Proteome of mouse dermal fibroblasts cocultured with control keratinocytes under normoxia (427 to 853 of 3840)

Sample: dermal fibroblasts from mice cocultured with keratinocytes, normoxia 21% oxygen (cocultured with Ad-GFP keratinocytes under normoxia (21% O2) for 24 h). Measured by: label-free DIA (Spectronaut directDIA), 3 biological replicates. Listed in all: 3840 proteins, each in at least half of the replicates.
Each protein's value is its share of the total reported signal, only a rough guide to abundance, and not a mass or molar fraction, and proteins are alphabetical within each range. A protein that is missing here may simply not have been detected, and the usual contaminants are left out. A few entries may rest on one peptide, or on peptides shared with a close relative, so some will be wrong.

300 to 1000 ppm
Aars1 [Q8BGQ7]; Abcb1b/Abcb1a [P06795]; Abracl [Q4KML4]; Actr1b [Q8R5C5]; Adh5 [P28474]; Adrm1 [Q9JKV1]; Ahcy [P50247]; Aldh18a1 [Q9Z110]; Anp32a [O35381]; Anxa4 [P97429]; Ap1b1 [O35643].
Ap2a1 [P17426]; Ap2b1 [Q9DBG3]; Ap2m1 [P84091]; Arf5 [P84084]; Arhgap1 [Q5FWK3]; Arl6ip5 [Q8R5J9]; Atic [Q9CWJ9]; Atp1a1 [Q8VDN2]; Atp5f1d [Q9D3D9]; Atp5me [Q06185]; Atp5mj [P56379].
Atp5pb [Q9CQQ7]; Atp5pd [Q9DCX2]; Atp6ap1 [Q9R1Q9]; B2m [P01887]; Basp1 [Q91XV3]; Bax [Q07813]; Bgn [P28653]; Cad [B2RQC6]; Canx [P35564]; Cav1 [P49817]; Cd81 [P35762].
Cfl2 [P45591]; Cmpk1 [Q9DBP5]; Cnbp [P53996]; Col3a1 [P08121]; Colgalt1 [Q8K297]; Copb1 [Q9JIF7]; Coro1c [Q9WUM4]; Ctnnd1 [P30999]; Cyb5a [P56395]; Ddx5 [Q61656]; Dlat [Q8BMF4].
Dld [O08749]; Dlst [Q9D2G2]; Dnaja2 [Q9QYJ0]; Dnpep [Q9Z2W0]; Ehd2 [Q8BH64]; Eif2s3x [Q9Z0N1]; Eif4g1 [Q6NZJ6]; Elavl1 [P70372]; Epb41l2 [O70318]; Eprs1 [Q8CGC7]; Erp29 [P57759].
Esyt1 [Q3U7R1]; Etfa [Q99LC5]; Etfb [Q9DCW4]; Fasn [P19096]; Fbn1 [Q61554]; Fermt2 [Q8CIB5]; Fmo2 [Q8K2I3]; Fus [P56959]; G3bp1 [P97855]; Gars1 [Q9CZD3]; Glg1 [Q61543].
Gnb1 [P62874]; Gorasp2 [Q99JX3]; H1-1 [P43275]; H1-2 [P15864]; H1-4 [P43274]; H2ac20/Hist2h2aa1 [Q64523]; H2az1/H2az2 [P0C0S6]; Hdgf [P51859]; Hnrnpd [Q60668]; Hnrnpul2 [Q00PI9]; Hspa4 [Q61316].
Hyou1 [Q9JKR6]; Idh2 [P54071]; Idh3a [Q9D6R2]; Ifitm2 [Q99J93]; Igfbp7 [Q61581]; Ilk [O55222]; Itga11 [P61622]; Itga5 [P11688]; Lox [P28301]; Lpp [Q8BFW7]; Lrp1 [Q91ZX7].
Manf [Q9CXI5]; Map4 [P27546]; Mapk3 [Q63844]; Mapre1 [Q61166]; Mettl4 [Q3U034]; Mfge8 [P21956]; Mvp [Q9EQK5]; Naca [P70670]; Nedd4 [P46935]; Nol3 [Q9D1X0]; Oat [P29758].
Ogdh [Q60597]; Ostc [Q78XF5]; P3h1 [Q3V1T4]; Pacsin1 [Q61644]; Pafah1b2 [Q61206]; Park7 [Q99LX0]; Pdia4 [P08003]; Pgrmc1 [O55022]; Plod3 [Q9R0E1]; Pnp [P23492]; Por [P37040].
Ppp1cc [P63087]; Prdx4 [O08807]; Prep [Q9QUR6]; Psat1 [Q99K85]; Psma2 [P49722]; Psma3 [O70435]; Psma4 [Q9R1P0]; Psma5 [Q9Z2U1]; Psma6 [Q9QUM9]; Psma7 [Q9Z2U0]; Psmb1 [O09061].
Psmb2 [Q9R1P3]; Psmb4 [P99026]; Psmb7 [P70195]; Psmc1 [P62192]; Psmc2 [P46471]; Psmc4 [P54775]; Psmc5 [P62196]; Psmc6 [P62334]; Ptgr1 [Q91YR9]; Rab14 [Q91V41]; Rab1b [Q9D1G1].
Ranbp1 [P34022]; Rap1b [Q99JI6]; Rars1 [Q9D0I9]; Rbmx [Q9WV02]; Rcn3 [Q8BH97]; Reep5 [Q60870]; Rpl9 [P51410]; Rplp2 [P99027]; Rps15 [P62843]; Rps24 [P62849]; Rps27a [P62983].
Rras [P10833]; Rras2 [P62071]; Sars1 [P26638]; Scp2 [P32020]; Sdha [Q8K2B3]; Sec61g [P60060]; Septin11 [Q8C1B7]; Serbp1 [Q9CY58]; Set [Q9EQU5]; Sfxn3 [Q91V61]; Sh3bgrl [Q9JJU8].
Slc3a2 [P10852]; Snrpb/Snrpn [P27048]; Snrpd2 [P62317]; Snrpd3 [P62320]; Snu13 [Q9D0T1]; Sparc [P07214]; Spcs1 [Q9D958]; Sptan1 [P16546]; Sptbn1 [Q62261]; Srsf1 [Q6PDM2]; Tbc1d15 [Q9CXF4].
Tfap2a/Tfap2c/Tfap2b/… [P34056]; Tgfb1i1 [Q62219]; Thbs2 [Q03350]; Tmem109 [Q3UBX0]; Tpm3 [P21107]; Tpp1 [O89023]; Trim28 [Q62318]; Twf1 [Q91YR1]; Txnl1 [Q8CDN6]; Ube2d2 [P62838]; Ube2l3 [P68037].
Uqcrc1 [Q9CZ13]; Uqcrc2 [Q9DB77]; Vdac3 [Q60931]; Vkorc1 [Q9CRC0]; Ybx3 [Q9JKB3].

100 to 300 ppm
Aacs [Q9D2R0]; Abce1 [P61222]; Acadl [P51174]; Acly [Q91V92]; Acot7 [Q91V12]; Acp1 [Q9D358]; Adk [P55264]; Ahcyl1 [Q80SW1]; Ahsa1 [Q8BK64]; Aimp1 [P31230]; Aldh1l2 [Q8K009]; Alyref [O08583]; Ap2a2 [P17427]; Ap2s1 [P62743]; Aprt [P08030]; Arl1 [P61211]; Arl6ip1 [Q9JKW0]; Arl8a [Q8VEH3]; Atox1 [O08997]; Atp5f1e [P56382]; Atp5mg [Q9CPQ8]; Atp5mk [Q78IK2]; Atp6v0c [P63082]; Atp6v1a [P50516]; Atp6v1b2 [P62814]; Bag3 [Q9JLV1]; Bcap31 [Q61335]; Bzw1 [Q9CQC6].
Cand1 [Q6ZQ38]; Caprin1 [Q60865]; Cast [P51125]; Cat [P24270]; Cavin2 [Q63918]; Cavin3 [Q91VJ2]; Cbr1 [P48758]; Ccn1 [P18406]; Cdipt [Q8VDP6]; Cdv3 [Q4VAA2]; Chmp4b [Q9D8B3]; Ckb [Q04447]; Cnpy2 [Q9QXT0]; Col5a2 [Q3U962]; Coro1b [Q9WUM3]; Cpd [O89001]; Cpne1 [Q8C166]; Crip2 [Q9DCT8]; Crtap [Q9CYD3]; Cse1l [Q9ERK4]; Cspg4 [Q8VHY0]; Ctps1 [P70698]; Ctsa [P16675]; Dars1 [Q922B2]; Dbi [P31786]; Dbn1 [Q9QXS6]; Dcaf10 [A2AKB9]; Dctn2 [Q99KJ8].
Dctn4 [Q8CBY8]; Ddb1 [Q3U1J4]; Ddx1 [Q91VR5]; Dhrs1 [Q99L04]; Dhx9 [O70133]; Dnm1l [Q8K1M6]; Dpp3 [Q99KK7]; Dync1li1 [Q8R1Q8]; Ebp [P70245]; Ehd3 [Q9QXY6]; Eif2s2 [Q99L45]; Eif3a [P23116]; Eif3b [Q8JZQ9]; Eif3c [Q8R1B4]; Eif3e [P60229]; Eif3f [Q9DCH4]; Eif3h [Q91WK2]; Eif3i [Q9QZD9]; Eif3l [Q8QZY1]; Eif4e [P63073]; Eif4h [Q9WUK2]; Eif6 [O55135]; Emd [O08579]; Eng [Q63961]; Eno3 [P21550]; Epb41l3 [Q9WV92]; Ergic1 [Q9DC16]; Erp44 [Q9D1Q6].
Esyt2 [Q3TZZ7]; Etf1 [Q8BWY3]; Ewsr1 [Q61545]; Fdps [Q920E5]; Fh [P97807]; Fkbp4 [P30416]; Fubp1 [Q91WJ8]; G6pdx [Q00612]; Gcn1 [E9PVA8]; Glrx [Q9QUH0]; Gls [D3Z7P3]; Gnaq [P21279]; Gnas [P63094]; Gng12 [Q9DAS9]; Gns [Q8BFR4]; Gpx1 [P11352]; Gpx7 [Q99LJ6]; Gspt1 [Q8R050]; Gsta4 [P24472]; H1-0 [P10922]; Hadha [Q8BMS1]; Hars1 [Q61035]; Hk1 [P17710]; Hm13 [Q9D8V0]; Hmga1 [P17095]; Hmgcs1 [Q8JZK9]; Hmox1 [P14901]; Hsd17b10 [O08756].
Hsd17b12 [O70503]; Hsd17b4 [P51660]; Hsph1 [Q61699]; Iars1 [Q8BU30]; Ifi204 [P0DOV2]; Ifitm3 [Q9CQW9]; Immt [Q8CAQ8]; Impdh2 [P24547]; Ipo5 [Q8BKC5]; Kars1 [Q99MN1]; Khsrp [Q3U0V1]; Kif5b [Q61768]; Ktn1 [Q61595]; Lactb2 [Q99KR3]; Lars1 [Q8BMJ2]; Lims1 [Q99JW4]; Lman2 [Q9DBH5]; Lmnb1 [P14733]; Lmod1 [Q8BVA4]; Lrrc15 [Q80X72]; Lxn [P70202]; Mapk1 [P63085]; Mars1 [Q68FL6]; Matr3 [Q8K310]; Me1 [P06801]; Mgst1 [Q91VS7]; Mlec [Q6ZQI3]; Mrc2 [Q64449].
Mt1 [P02802]; Mthfd1l [Q3V3R1]; Mybbp1a [Q7TPV4]; Myo1b [P46735]; Myof [Q69ZN7]; Nap1l1 [P28656]; Napa [Q9DB05]; Ndufs1 [Q91VD9]; Niban1 [Q3UW53]; Niban2 [Q8R1F1]; Nmt1 [O70310]; Nsfl1c [Q9CZ44]; Ostf1 [Q62422]; Oxct1 [Q9D0K2]; Pacs1 [Q8K212]; Paics [Q9DCL9]; Pakap [O54931]; Pdcd6ip [Q9WU78]; Pdgfra [P26618]; Pdgfrb [P05622]; Pdha1 [P35486]; Pdhb [Q9D051]; Pdia5 [Q921X9]; Pfkp [Q9WUA3]; Pgls [Q9CQ60]; Picalm [Q7M6Y3]; Pitpnb [P53811]; Plod1 [Q9R0E2].
Ppa1 [Q9D819]; Ppp1cb [P62141]; Ppp2ca [P63330]; Prdm16 [A2A935]; Prelp [Q9JK53]; Prkaca [P05132]; Prkar2b [P31324]; Prpf19 [Q99KP6]; Psmb5 [O55234]; Psmc3 [O88685]; Psmd12 [Q9D8W5]; Psmd13 [Q9WVJ2]; Psmd14 [O35593]; Psmd3 [P14685]; Psmd4 [O35226]; Psmd7 [P26516]; Pygb [Q8CI94]; Qars1 [Q8BML9]; Rab18 [P35293]; Rab6a [P35279]; Rad23b [P54728]; Rala [P63321]; Raly [Q64012]; Rbbp4 [Q60972]; Rer1 [Q9CQU3]; Rnh1 [Q91VI7]; Rnpep [Q8VCT3]; Rplp1 [P47955].
Rtn3 [Q9ES97]; S100a10 [P08207]; Saa3 [P04918]; Samhd1 [Q60710]; Sarnp [Q9D1J3]; Sdhb [Q9CQA3]; Sec11a [Q9R0P6]; Sec13 [Q9D1M0]; Sec22b [O08547]; Sec31a [Q3UPL0]; Serpina3g [Q5I2A0]; Sf1 [Q64213]; Sfn [O70456]; Sh3gl1 [Q62419]; Snrpa [Q62189]; Snrpd1 [P62315]; Snx12 [O70493]; Sod2 [P09671]; Spcs3 [Q6ZWQ7]; Srm [Q64674]; Srsf4 [Q8VE97]; Srsf7 [Q8BL97]; Ssr3 [Q9DCF9]; St13 [Q99L47]; Strap [Q9Z1Z2]; Stxbp1 [O08599]; Sucla2 [Q9Z2I9]; Suclg1 [Q9WUM5].
Sugt1 [Q9CX34]; Sumo2 [P61957]; Tars1 [Q9D0R2]; Tbca [P48428]; Tm9sf3 [Q9ET30]; Tmco1 [Q921L3]; Tmed2 [Q9R0Q3]; Tmem167a [Q9CR64]; Tmod3 [Q9JHJ0]; Tmpo [Q61029]; Tufm [Q8BFR5]; Txndc17 [Q9CQM5]; Txnrd1 [Q9JMH6]; Ube2i [P63280]; Ube2k [P61087]; Ube2m [P61082]; Uso1 [Q9Z1Z0]; Vapa [Q9WV55]; Vars1 [Q9Z1Q9]; Vps35 [Q9EQH3]; Wdr5 [P61965]; Yars1 [Q91WQ3].